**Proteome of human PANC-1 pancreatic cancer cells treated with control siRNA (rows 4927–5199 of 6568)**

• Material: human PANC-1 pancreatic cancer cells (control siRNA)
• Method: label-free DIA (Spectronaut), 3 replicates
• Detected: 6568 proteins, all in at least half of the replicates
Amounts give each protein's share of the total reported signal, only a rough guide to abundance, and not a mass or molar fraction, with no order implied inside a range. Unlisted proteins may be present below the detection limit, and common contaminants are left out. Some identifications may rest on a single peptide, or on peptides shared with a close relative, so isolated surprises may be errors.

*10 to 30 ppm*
{"gene_name": "AARSD1", "accession": "Q9BTE6", "description": "Alanyl-tRNA editing protein Aarsd1"}
{"gene_name": "ACBD5", "accession": "Q5T8D3", "description": "Acyl-CoA-binding domain-containing protein 5"}
{"gene_name": "ACSF3", "accession": "Q4G176", "description": "Malonate--CoA ligase ACSF3, mitochondrial"}
{"gene_name": "ADGRV1", "accession": "Q8WXG9", "description": "Adhesion G-protein coupled receptor V1"}
{"gene_name": "AFG2B", "accession": "Q9BVQ7", "description": "ATPase family gene 2 protein homolog B"}
{"gene_name": "AFTPH", "accession": "Q6ULP2", "description": "Aftiphilin"}
{"gene_name": "AKAP17A", "accession": "Q02040", "description": "A-kinase anchor protein 17A"}
{"gene_name": "ALG3", "accession": "Q92685", "description": "Dol-P-Man:Man(5)GlcNAc(2)-PP-Dol alpha-1,3-mannosyltransferase"}
{"gene_name": "ALKBH8", "accession": "Q96BT7", "description": "tRNA (carboxymethyluridine(34)-5-O)-methyltransferase ALKBH8"}
{"gene_name": "ANTXR1", "accession": "Q9H6X2", "description": "Anthrax toxin receptor 1"}
{"gene_name": "APC", "accession": "P25054", "description": "Adenomatous polyposis coli protein"}
{"gene_name": "ARAP1", "accession": "Q96P48", "description": "Arf-GAP with Rho-GAP domain, ANK repeat and PH domain-containing protein 1"}
{"gene_name": "ARF1", "accession": "P84077", "description": "ADP-ribosylation factor 1"}
{"gene_name": "ARHGAP12", "accession": "Q8IWW6", "description": "Rho GTPase-activating protein 12"}
{"gene_name": "ARL6", "accession": "Q9H0F7", "description": "ADP-ribosylation factor-like protein 6"}
{"gene_name": "ARL6IP6", "accession": "Q8N6S5", "description": "ADP-ribosylation factor-like protein 6-interacting protein 6"}
{"gene_name": "ASMTL", "accession": "O95671", "description": "Probable bifunctional dTTP/UTP pyrophosphatase/methyltransferase protein"}
{"gene_name": "ASPM", "accession": "Q8IZT6", "description": "Abnormal spindle-like microcephaly-associated protein"}
{"gene_name": "ATAD2", "accession": "Q6PL18", "description": "ATPase family AAA domain-containing protein 2"}
{"gene_name": "ATXN3", "accession": "P54252", "description": "Ataxin-3"}
{"gene_name": "AVEN", "accession": "Q9NQS1", "description": "Cell death regulator Aven"}
{"gene_name": "BAG1", "accession": "Q99933", "description": "BAG family molecular chaperone regulator 1"}
{"gene_name": "BCAR3", "accession": "O75815", "description": "Breast cancer anti-estrogen resistance protein 3"}
{"gene_name": "BIRC5", "accession": "O15392", "description": "Baculoviral IAP repeat-containing protein 5"}
{"gene_name": "BLM", "accession": "P54132", "description": "RecQ-like DNA helicase BLM"}
{"gene_name": "BRI3BP", "accession": "Q8WY22", "description": "BRI3-binding protein"}
{"gene_name": "BSDC1", "accession": "Q9NW68", "description": "BSD domain-containing protein 1"}
{"gene_name": "BTBD1", "accession": "Q9H0C5", "description": "BTB/POZ domain-containing protein 1"}
{"gene_name": "C17orf75", "accession": "Q9HAS0", "description": "Protein Njmu-R1"}
{"gene_name": "C1GALT1", "accession": "Q9NS00", "description": "Glycoprotein-N-acetylgalactosamine 3-beta-galactosyltransferase 1"}
{"gene_name": "C1orf174", "accession": "Q8IYL3", "description": "UPF0688 protein C1orf174"}
{"gene_name": "C2CD5", "accession": "Q86YS7", "description": "C2 domain-containing protein 5"}
{"gene_name": "CACUL1", "accession": "Q86Y37", "description": "CDK2-associated and cullin domain-containing protein 1"}
{"gene_name": "CASK", "accession": "O14936", "description": "Peripheral plasma membrane protein CASK"}
{"gene_name": "CASKIN2", "accession": "Q8WXE0", "description": "Caskin-2"}
{"gene_name": "CBX8", "accession": "Q9HC52", "description": "Chromobox protein homolog 8"}
{"gene_name": "CCND1", "accession": "P24385", "description": "G1/S-specific cyclin-D1"}
{"gene_name": "CDC42BPA", "accession": "Q5VT25", "description": "Serine/threonine-protein kinase MRCK alpha"}
{"gene_name": "CDKN1A", "accession": "P38936", "description": "Cyclin-dependent kinase inhibitor 1"}
{"gene_name": "CDKN2AIPNL", "accession": "Q96HQ2", "description": "CDKN2AIP N-terminal-like protein"}
{"gene_name": "CEP97", "accession": "Q8IW35", "description": "Centrosomal protein of 97 kDa"}
{"gene_name": "CHTOP", "accession": "Q9Y3Y2", "description": "Chromatin target of PRMT1 protein"}
{"gene_name": "CKMT1A", "accession": "P12532", "description": "Creatine kinase U-type, mitochondrial"}
{"gene_name": "CLN6", "accession": "Q9NWW5", "description": "Ceroid-lipofuscinosis neuronal protein 6"}
{"gene_name": "CNOT11", "accession": "Q9UKZ1", "description": "CCR4-NOT transcription complex subunit 11"}
{"gene_name": "COX11", "accession": "Q9Y6N1", "description": "Cytochrome c oxidase assembly protein COX11, mitochondrial"}
{"gene_name": "COX6A1", "accession": "P12074", "description": "Cytochrome c oxidase subunit 6A1, mitochondrial"}
{"gene_name": "CPPED1", "accession": "Q9BRF8", "description": "Serine/threonine-protein phosphatase CPPED1"}
{"gene_name": "CSMD1", "accession": "Q96PZ7", "description": "CUB and sushi domain-containing protein 1"}
{"gene_name": "CTSV", "accession": "O60911", "description": "Cathepsin L2"}
{"gene_name": "CWC25", "accession": "Q9NXE8", "description": "Pre-mRNA-splicing factor CWC25 homolog"}
{"gene_name": "CYP1B1", "accession": "Q16678", "description": "Cytochrome P450 1B1"}
{"gene_name": "CYTH1", "accession": "Q15438", "description": "Cytohesin-1"}
{"gene_name": "DAXX", "accession": "Q9UER7", "description": "Death domain-associated protein 6"}
{"gene_name": "DCAF11", "accession": "Q8TEB1", "description": "DDB1- and CUL4-associated factor 11"}
{"gene_name": "DCBLD1", "accession": "Q8N8Z6", "description": "Discoidin, CUB and LCCL domain-containing protein 1"}
{"gene_name": "DESI1", "accession": "Q6ICB0", "description": "Desumoylating isopeptidase 1"}
{"gene_name": "DGKE", "accession": "P52429", "description": "Diacylglycerol kinase epsilon"}
{"gene_name": "DHRS4", "accession": "Q9BTZ2", "description": "Dehydrogenase/reductase SDR family member 4"}
{"gene_name": "DHX35", "accession": "Q9H5Z1", "description": "Probable ATP-dependent RNA helicase DHX35"}
{"gene_name": "DNAAF2", "accession": "Q9NVR5", "description": "Protein kintoun"}
{"gene_name": "DNAJC21", "accession": "Q5F1R6", "description": "DnaJ homolog subfamily C member 21"}
{"gene_name": "DYNLL2", "accession": "Q96FJ2", "description": "Dynein light chain 2, cytoplasmic"}
{"gene_name": "EMC6", "accession": "Q9BV81", "description": "ER membrane protein complex subunit 6"}
{"gene_name": "FAAP100", "accession": "Q0VG06", "description": "Fanconi anemia core complex-associated protein 100"}
{"gene_name": "FASTKD1", "accession": "Q53R41", "description": "FAST kinase domain-containing protein 1, mitochondrial"}
{"gene_name": "FCHSD1", "accession": "Q86WN1", "description": "F-BAR and double SH3 domains protein 1"}
{"gene_name": "FHOD1", "accession": "Q9Y613", "description": "FH1/FH2 domain-containing protein 1"}
{"gene_name": "FRA10AC1", "accession": "Q70Z53", "description": "Protein FRA10AC1"}
{"gene_name": "FXN", "accession": "Q16595", "description": "Frataxin, mitochondrial"}
{"gene_name": "GABPB1", "accession": "Q06547", "description": "GA-binding protein subunit beta-1"}
{"gene_name": "GATAD2B", "accession": "Q8WXI9", "description": "Transcriptional repressor p66-beta"}
{"gene_name": "GATC", "accession": "O43716", "description": "Glutamyl-tRNA(Gln) amidotransferase subunit C, mitochondrial"}
{"gene_name": "GCC1", "accession": "Q96CN9", "description": "GRIP and coiled-coil domain-containing protein 1"}
{"gene_name": "GINS3", "accession": "Q9BRX5", "description": "DNA replication complex GINS protein PSF3"}
{"gene_name": "GINS4", "accession": "Q9BRT9", "description": "DNA replication complex GINS protein SLD5"}
{"gene_name": "GLE1", "accession": "Q53GS7", "description": "mRNA export factor GLE1"}
{"gene_name": "GNA12", "accession": "Q03113", "description": "Guanine nucleotide-binding protein subunit alpha-12"}
{"gene_name": "GNAQ", "accession": "P50148", "description": "Guanine nucleotide-binding protein G(q) subunit alpha"}
{"gene_name": "GOLGA1", "accession": "Q92805", "description": "Golgin subfamily A member 1"}
{"gene_name": "GOLGA2", "accession": "Q08379", "description": "Golgin subfamily A member 2"}
{"gene_name": "GPALPP1", "accession": "Q8IXQ4", "description": "GPALPP motifs-containing protein 1"}
{"gene_name": "GPATCH11", "accession": "Q8N954", "description": "G patch domain-containing protein 11"}
{"gene_name": "GPATCH8", "accession": "Q9UKJ3", "description": "G patch domain-containing protein 8"}
{"gene_name": "GPR108", "accession": "Q9NPR9", "description": "Protein GPR108"}
{"gene_name": "GSK3B", "accession": "P49841", "description": "Glycogen synthase kinase-3 beta"}
{"gene_name": "HABP4", "accession": "Q5JVS0", "description": "Intracellular hyaluronan-binding protein 4"}
{"gene_name": "HAPLN3", "accession": "Q96S86", "description": "Hyaluronan and proteoglycan link protein 3"}
{"gene_name": "HDAC8", "accession": "Q9BY41", "description": "Histone deacetylase 8"}
{"gene_name": "HEXIM1", "accession": "O94992", "description": "Protein HEXIM1"}
{"gene_name": "HYI", "accession": "Q5T013", "description": "Putative hydroxypyruvate isomerase"}
{"gene_name": "IBA57", "accession": "Q5T440", "description": "Iron-sulfur cluster assembly factor IBA57, mitochondrial"}
{"gene_name": "INTS5", "accession": "Q6P9B9", "description": "Integrator complex subunit 5"}
{"gene_name": "INTS6", "accession": "Q9UL03", "description": "Integrator complex subunit 6"}
{"gene_name": "INTS8", "accession": "Q75QN2", "description": "Integrator complex subunit 8"}
{"gene_name": "IPO13", "accession": "O94829", "description": "Importin-13"}
{"gene_name": "JAM3", "accession": "Q9BX67", "description": "Junctional adhesion molecule C"}
{"gene_name": "KDELR1", "accession": "P24390", "description": "ER lumen protein-retaining receptor 1"}
{"gene_name": "KDM2A", "accession": "Q9Y2K7", "description": "Lysine-specific demethylase 2A"}
{"gene_name": "KIF16B", "accession": "Q96L93", "description": "Kinesin-like protein KIF16B"}
{"gene_name": "KTI12", "accession": "Q96EK9", "description": "Protein KTI12 homolog"}
{"gene_name": "LAGE3", "accession": "Q14657", "description": "EKC/KEOPS complex subunit LAGE3"}
{"gene_name": "LRRC1", "accession": "Q9BTT6", "description": "Leucine-rich repeat-containing protein 1"}
{"gene_name": "MAFK", "accession": "O60675", "description": "Transcription factor MafK"}
{"gene_name": "MAGED1", "accession": "Q9Y5V3", "description": "Melanoma-associated antigen D1"}
{"gene_name": "MAK16", "accession": "Q9BXY0", "description": "Protein MAK16 homolog"}
{"gene_name": "MAP4K5", "accession": "Q9Y4K4", "description": "Mitogen-activated protein kinase kinase kinase kinase 5"}
{"gene_name": "MAPK9", "accession": "P45984", "description": "Mitogen-activated protein kinase 9"}
{"gene_name": "MBD1", "accession": "Q9UIS9", "description": "Methyl-CpG-binding domain protein 1"}
{"gene_name": "MBNL2", "accession": "Q5VZF2", "description": "Muscleblind-like protein 2"}
{"gene_name": "MCM3AP", "accession": "O60318", "description": "Germinal-center associated nuclear protein"}
{"gene_name": "MDK", "accession": "P21741", "description": "Midkine"}
{"gene_name": "MDP1", "accession": "Q86V88", "description": "Magnesium-dependent phosphatase 1"}
{"gene_name": "MEAF6", "accession": "Q9HAF1", "description": "Chromatin modification-related protein MEAF6"}
{"gene_name": "METTL16", "accession": "Q86W50", "description": "RNA N(6)-adenosine-methyltransferase METTL16"}
{"gene_name": "MFF", "accession": "Q9GZY8", "description": "Mitochondrial fission factor"}
{"gene_name": "MIER1", "accession": "Q8N108", "description": "Mesoderm induction early response protein 1"}
{"gene_name": "MIGA1", "accession": "Q8NAN2", "description": "Mitoguardin 1"}
{"gene_name": "MITD1", "accession": "Q8WV92", "description": "MIT domain-containing protein 1"}
{"gene_name": "MLLT1", "accession": "Q03111", "description": "Protein ENL"}
{"gene_name": "MRPL57", "accession": "Q9BQC6", "description": "Large ribosomal subunit protein mL63"}
{"gene_name": "MRPS33", "accession": "Q9Y291", "description": "Small ribosomal subunit protein mS33"}
{"gene_name": "MT-ND5", "accession": "P03915", "description": "NADH-ubiquinone oxidoreductase chain 5"}
{"gene_name": "MTCL1", "accession": "Q9Y4B5", "description": "Microtubule cross-linking factor 1"}
{"gene_name": "MTFP1", "accession": "Q9UDX5", "description": "Mitochondrial fission process protein 1"}
{"gene_name": "MTFR2", "accession": "Q6P444", "description": "Mitochondrial fission regulator 2"}
{"gene_name": "MTG2", "accession": "Q9H4K7", "description": "Mitochondrial ribosome-associated GTPase 2"}
{"gene_name": "MTNAP1", "accession": "Q9BSJ5", "description": "Mitochondrial nucleoid-associated protein 1"}
{"gene_name": "MTPAP", "accession": "Q9NVV4", "description": "Poly(A) RNA polymerase, mitochondrial"}
{"gene_name": "MYO15B", "accession": "Q96JP2", "description": "Unconventional myosin-XVB"}
{"gene_name": "NDUFB2", "accession": "O95178", "description": "NADH dehydrogenase [ubiquinone] 1 beta subcomplex subunit 2, mitochondrial"}
{"gene_name": "NEBL", "accession": "O76041", "description": "Nebulette"}
{"gene_name": "NEXN", "accession": "Q0ZGT2", "description": "Nexilin"}
{"gene_name": "NPEPL1", "accession": "Q8NDH3", "description": "Probable aminopeptidase NPEPL1"}
{"gene_name": "NRBF2", "accession": "Q96F24", "description": "Nuclear receptor-binding factor 2"}
{"gene_name": "NRF1", "accession": "Q16656", "description": "Nuclear respiratory factor 1"}
{"gene_name": "NUB1", "accession": "Q9Y5A7", "description": "NEDD8 ultimate buster 1"}
{"gene_name": "NUMBL", "accession": "Q9Y6R0", "description": "Numb-like protein"}
{"gene_name": "NUP210", "accession": "Q8TEM1", "description": "Nuclear pore membrane glycoprotein 210"}
{"gene_name": "NUSAP1", "accession": "Q9BXS6", "description": "Nucleolar and spindle-associated protein 1"}
{"gene_name": "OCM2/OCM", "accession": "P0CE71", "description": "Oncomodulin-2"}
{"gene_name": "OPLAH", "accession": "O14841", "description": "5-oxoprolinase"}
{"gene_name": "OTUD7B", "accession": "Q6GQQ9", "description": "OTU domain-containing protein 7B"}
{"gene_name": "PAAT", "accession": "Q9H8K7", "description": "ATPase PAAT"}
{"gene_name": "PABIR2", "accession": "Q7Z309", "description": "PABIR family member 2"}
{"gene_name": "PARVB", "accession": "Q9HBI1", "description": "Beta-parvin"}
{"gene_name": "PASK", "accession": "Q96RG2", "description": "PAS domain-containing serine/threonine-protein kinase"}
{"gene_name": "PCF11", "accession": "O94913", "description": "Pre-mRNA cleavage complex 2 protein Pcf11"}
{"gene_name": "PCGF3", "accession": "Q3KNV8", "description": "Polycomb group RING finger protein 3"}
{"gene_name": "PEX3", "accession": "P56589", "description": "Peroxisomal biogenesis factor 3"}
{"gene_name": "PHLDB2", "accession": "Q86SQ0", "description": "Pleckstrin homology-like domain family B member 2"}
{"gene_name": "PIAS4", "accession": "Q8N2W9", "description": "E3 SUMO-protein ligase PIAS4"}
{"gene_name": "PIP4P1", "accession": "Q86T03", "description": "Type 1 phosphatidylinositol 4,5-bisphosphate 4-phosphatase"}
{"gene_name": "PIP5K1A", "accession": "Q99755", "description": "Phosphatidylinositol 4-phosphate 5-kinase type-1 alpha"}
{"gene_name": "PISD", "accession": "Q9UG56", "description": "Phosphatidylserine decarboxylase proenzyme, mitochondrial"}
{"gene_name": "PITPNC1", "accession": "Q9UKF7", "description": "Cytoplasmic phosphatidylinositol transfer protein 1"}
{"gene_name": "PMS1", "accession": "P54277", "description": "PMS1 protein homolog 1"}
{"gene_name": "PNKD", "accession": "Q8N490", "description": "Probable thioesterase PNKD"}
{"gene_name": "PNPO", "accession": "Q9NVS9", "description": "Pyridoxine-5'-phosphate oxidase"}
{"gene_name": "PPCDC", "accession": "Q96CD2", "description": "Phosphopantothenoylcysteine decarboxylase"}
{"gene_name": "PPFIBP2", "accession": "Q8ND30", "description": "Liprin-beta-2"}
{"gene_name": "PRUNE1", "accession": "Q86TP1", "description": "Exopolyphosphatase PRUNE1"}
{"gene_name": "PSMB10", "accession": "P40306", "description": "Proteasome subunit beta type-10"}
{"gene_name": "PSME3IP1", "accession": "Q9GZU8", "description": "PSME3-interacting protein"}
{"gene_name": "PSMG4", "accession": "Q5JS54", "description": "Proteasome assembly chaperone 4"}
{"gene_name": "PUS3", "accession": "Q9BZE2", "description": "tRNA pseudouridine(38/39) synthase"}
{"gene_name": "RAB29", "accession": "O14966", "description": "Ras-related protein Rab-7L1"}
{"gene_name": "RAB30", "accession": "Q15771", "description": "Ras-related protein Rab-30"}
{"gene_name": "RAD1", "accession": "O60671", "description": "Cell cycle checkpoint protein RAD1"}
{"gene_name": "RALBP1", "accession": "Q15311", "description": "RalA-binding protein 1"}
{"gene_name": "RASGRP1", "accession": "O95267", "description": "RAS guanyl-releasing protein 1"}
{"gene_name": "RB1CC1", "accession": "Q8TDY2", "description": "RB1-inducible coiled-coil protein 1"}
{"gene_name": "RBFOX2/RBFOX1", "accession": "O43251", "description": "RNA binding protein fox-1 homolog 2"}
{"gene_name": "RBM15B", "accession": "Q8NDT2", "description": "Putative RNA-binding protein 15B"}
{"gene_name": "RBM19", "accession": "Q9Y4C8", "description": "Probable RNA-binding protein 19"}
{"gene_name": "RCOR2", "accession": "Q8IZ40", "description": "REST corepressor 2"}
{"gene_name": "RICTOR", "accession": "Q6R327", "description": "Rapamycin-insensitive companion of mTOR"}
{"gene_name": "RING1", "accession": "Q06587", "description": "E3 ubiquitin-protein ligase RING1"}
{"gene_name": "RINT1", "accession": "Q6NUQ1", "description": "RAD50-interacting protein 1"}
{"gene_name": "RIOK2", "accession": "Q9BVS4", "description": "Serine/threonine-protein kinase RIO2"}
{"gene_name": "RIOX1", "accession": "Q9H6W3", "description": "Ribosomal oxygenase 1"}
{"gene_name": "RNASEH2B", "accession": "Q5TBB1", "description": "Ribonuclease H2 subunit B"}
{"gene_name": "RNF185", "accession": "Q96GF1", "description": "E3 ubiquitin-protein ligase RNF185"}
{"gene_name": "RP9", "accession": "Q8TA86", "description": "Retinitis pigmentosa 9 protein"}
{"gene_name": "RPAP1", "accession": "Q9BWH6", "description": "RNA polymerase II-associated protein 1"}
{"gene_name": "RPS6KA4", "accession": "O75676", "description": "Ribosomal protein S6 kinase alpha-4"}
{"gene_name": "RPS6KB2", "accession": "Q9UBS0", "description": "Ribosomal protein S6 kinase beta-2"}
{"gene_name": "RPUSD2", "accession": "Q8IZ73", "description": "Pseudouridylate synthase RPUSD2"}
{"gene_name": "RWDD4", "accession": "Q6NW29", "description": "RWD domain-containing protein 4"}
{"gene_name": "SDC2", "accession": "P34741", "description": "Syndecan-2"}
{"gene_name": "SEMA4C", "accession": "Q9C0C4", "description": "Semaphorin-4C"}
{"gene_name": "SENP1", "accession": "Q9P0U3", "description": "Sentrin-specific protease 1"}
{"gene_name": "SFRP1", "accession": "Q8N474", "description": "Secreted frizzled-related protein 1"}
{"gene_name": "SIK3", "accession": "Q9Y2K2", "description": "Serine/threonine-protein kinase SIK3"}
{"gene_name": "SLC12A9", "accession": "Q9BXP2", "description": "Solute carrier family 12 member 9"}
{"gene_name": "SLC26A11", "accession": "Q86WA9", "description": "Sodium-independent sulfate anion transporter"}
{"gene_name": "SLC27A5", "accession": "Q9Y2P5", "description": "Long-chain fatty acid transport protein 5"}
{"gene_name": "SLC35F2", "accession": "Q8IXU6", "description": "Solute carrier family 35 member F2"}
{"gene_name": "SLC35G2", "accession": "Q8TBE7", "description": "Solute carrier family 35 member G2"}
{"gene_name": "SLC39A1", "accession": "Q9NY26", "description": "Zinc transporter ZIP1"}
{"gene_name": "SLC5A6", "accession": "Q9Y289", "description": "Sodium-dependent multivitamin transporter"}
{"gene_name": "SLMAP", "accession": "Q14BN4", "description": "Sarcolemmal membrane-associated protein"}
{"gene_name": "SMC6", "accession": "Q96SB8", "description": "Structural maintenance of chromosomes protein 6"}
{"gene_name": "SMIM1", "accession": "B2RUZ4", "description": "Small integral membrane protein 1"}
{"gene_name": "SNUPN", "accession": "O95149", "description": "Snurportin-1"}
{"gene_name": "SNX7", "accession": "Q9UNH6", "description": "Sorting nexin-7"}
{"gene_name": "SOWAHC", "accession": "Q53LP3", "description": "Ankyrin repeat domain-containing protein SOWAHC"}
{"gene_name": "SRGAP1", "accession": "Q7Z6B7", "description": "SLIT-ROBO Rho GTPase-activating protein 1"}
{"gene_name": "STAG1", "accession": "Q8WVM7", "description": "Cohesin subunit SA-1"}
{"gene_name": "STK39", "accession": "Q9UEW8", "description": "STE20/SPS1-related proline-alanine-rich protein kinase"}
{"gene_name": "STMN3", "accession": "Q9NZ72", "description": "Stathmin-3"}
{"gene_name": "SUDS3", "accession": "Q9H7L9", "description": "Sin3 histone deacetylase corepressor complex component SDS3"}
{"gene_name": "SUGP1", "accession": "Q8IWZ8", "description": "SURP and G-patch domain-containing protein 1"}
{"gene_name": "SURF2", "accession": "Q15527", "description": "Surfeit locus protein 2"}
{"gene_name": "SYNJ1", "accession": "O43426", "description": "Synaptojanin-1"}
{"gene_name": "TAF4", "accession": "O00268", "description": "Transcription initiation factor TFIID subunit 4"}
{"gene_name": "TAF8", "accession": "Q7Z7C8", "description": "Transcription initiation factor TFIID subunit 8"}
{"gene_name": "TAF9", "accession": "Q16594", "description": "Transcription initiation factor TFIID subunit 9"}
{"gene_name": "TAF9B", "accession": "Q9HBM6", "description": "Transcription initiation factor TFIID subunit 9B"}
{"gene_name": "TAMM41", "accession": "Q96BW9", "description": "Phosphatidate cytidylyltransferase, mitochondrial"}
{"gene_name": "TANC1", "accession": "Q9C0D5", "description": "Protein TANC1"}
{"gene_name": "TBC1D22A", "accession": "Q8WUA7", "description": "TBC1 domain family member 22A"}
{"gene_name": "TBP", "accession": "P20226", "description": "TATA-box-binding protein"}
{"gene_name": "TDRKH", "accession": "Q9Y2W6", "description": "Tudor and KH domain-containing protein"}
{"gene_name": "TEAD1", "accession": "P28347", "description": "Transcriptional enhancer factor TEF-1"}
{"gene_name": "TELO2", "accession": "Q9Y4R8", "description": "Telomere length regulation protein TEL2 homolog"}
{"gene_name": "TGFB2", "accession": "P61812", "description": "Transforming growth factor beta-2 proprotein"}
{"gene_name": "TIMM29", "accession": "Q9BSF4", "description": "Mitochondrial import inner membrane translocase subunit Tim29"}
{"gene_name": "TLK2", "accession": "Q86UE8", "description": "Serine/threonine-protein kinase tousled-like 2"}
{"gene_name": "TMEM101", "accession": "Q96IK0", "description": "Transmembrane protein 101"}
{"gene_name": "TMEM160", "accession": "Q9NX00", "description": "Transmembrane protein 160"}
{"gene_name": "TMEM65", "accession": "Q6PI78", "description": "Transmembrane protein 65"}
{"gene_name": "TMEM9", "accession": "Q9P0T7", "description": "Proton-transporting V-type ATPase complex assembly regulator TMEM9"}
{"gene_name": "TMX4", "accession": "Q9H1E5", "description": "Thioredoxin-related transmembrane protein 4"}
{"gene_name": "TOPBP1", "accession": "Q92547", "description": "DNA topoisomerase 2-binding protein 1"}
{"gene_name": "TOR4A", "accession": "Q9NXH8", "description": "Torsin-4A"}
{"gene_name": "TRAF1", "accession": "Q13077", "description": "TNF receptor-associated factor 1"}
{"gene_name": "TRAM1", "accession": "Q15629", "description": "Translocating chain-associated membrane protein 1"}
{"gene_name": "TRAPPC11", "accession": "Q7Z392", "description": "Trafficking protein particle complex subunit 11"}
{"gene_name": "TRAPPC8", "accession": "Q9Y2L5", "description": "Trafficking protein particle complex subunit 8"}
{"gene_name": "TRIM33", "accession": "Q9UPN9", "description": "E3 ubiquitin-protein ligase TRIM33"}
{"gene_name": "TSPYL1", "accession": "Q9H0U9", "description": "Testis-specific Y-encoded-like protein 1"}
{"gene_name": "TSR2", "accession": "Q969E8", "description": "Pre-rRNA-processing protein TSR2 homolog"}
{"gene_name": "TTC14", "accession": "Q96N46", "description": "Tetratricopeptide repeat protein 14"}
{"gene_name": "TTC5", "accession": "Q8N0Z6", "description": "Tetratricopeptide repeat protein 5"}
{"gene_name": "TYSND1", "accession": "Q2T9J0", "description": "Peroxisomal leader peptide-processing protease"}
{"gene_name": "UBASH3A", "accession": "P57075", "description": "Ubiquitin-associated and SH3 domain-containing protein A"}
{"gene_name": "UBE2B", "accession": "P63146", "description": "Ubiquitin-conjugating enzyme E2 B"}
{"gene_name": "UCK1", "accession": "Q9HA47", "description": "Uridine-cytidine kinase 1"}
{"gene_name": "ULK3", "accession": "Q6PHR2", "description": "Serine/threonine-protein kinase ULK3"}
{"gene_name": "UNC119B", "accession": "A6NIH7", "description": "Protein unc-119 homolog B"}
{"gene_name": "UNC50", "accession": "Q53HI1", "description": "Protein unc-50 homolog"}
{"gene_name": "UQCC1", "accession": "Q9NVA1", "description": "Ubiquinol-cytochrome c reductase complex assembly factor 1"}
{"gene_name": "URM1", "accession": "Q9BTM9", "description": "Ubiquitin-related modifier 1"}
{"gene_name": "USP16", "accession": "Q9Y5T5", "description": "Ubiquitin carboxyl-terminal hydrolase 16"}
{"gene_name": "UTP23", "accession": "Q9BRU9", "description": "rRNA-processing protein UTP23 homolog"}
{"gene_name": "VPS53", "accession": "Q5VIR6", "description": "Vacuolar protein sorting-associated protein 53 homolog"}
{"gene_name": "VPS72", "accession": "Q15906", "description": "Vacuolar protein sorting-associated protein 72 homolog"}
{"gene_name": "WARS2", "accession": "Q9UGM6", "description": "Tryptophan--tRNA ligase, mitochondrial"}
{"gene_name": "WDR73", "accession": "Q6P4I2", "description": "Integrator complex assembly factor WDR73"}
{"gene_name": "WIPI2", "accession": "Q9Y4P8", "description": "WD repeat domain phosphoinositide-interacting protein 2"}
{"gene_name": "WWP2", "accession": "O00308", "description": "NEDD4-like E3 ubiquitin-protein ligase WWP2"}
{"gene_name": "XPO4", "accession": "Q9C0E2", "description": "Exportin-4"}
{"gene_name": "YIF1A", "accession": "O95070", "description": "Protein YIF1A"}
{"gene_name": "YIPF6", "accession": "Q96EC8", "description": "Protein YIPF6"}
{"gene_name": "ZCCHC9", "accession": "Q8N567", "description": "Zinc finger CCHC domain-containing protein 9"}
{"gene_name": "ZFTRAF1", "accession": "P0DTL6", "description": "Zinc finger TRAF-type-containing protein 1"}
{"gene_name": "ZMYM3", "accession": "Q14202", "description": "Zinc finger MYM-type protein 3"}
{"gene_name": "ZMYM4", "accession": "Q5VZL5", "description": "Zinc finger MYM-type protein 4"}
{"gene_name": "ZNF143", "accession": "P52747", "description": "Zinc finger protein 143"}
{"gene_name": "ZNF668", "accession": "Q96K58", "description": "Zinc finger protein 668"}
{"gene_name": "ZNF77", "accession": "Q15935", "description": "Zinc finger protein 77"}
{"gene_name": "ZNF787", "accession": "Q6DD87", "description": "Zinc finger protein 787"}